Os12g0582800 Os12g0582800 protein, Oryza sativa

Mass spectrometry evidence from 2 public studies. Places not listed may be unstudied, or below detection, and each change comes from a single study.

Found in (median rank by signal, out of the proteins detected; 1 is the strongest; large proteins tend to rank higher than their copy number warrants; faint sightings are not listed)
• seed — no. 2300 of 6000 (1 study)
• leaf — no. 5000 of 7500 (1 study)

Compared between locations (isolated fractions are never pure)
• Oryza sativa; seed vs leaf: 4.2× higher (n=3)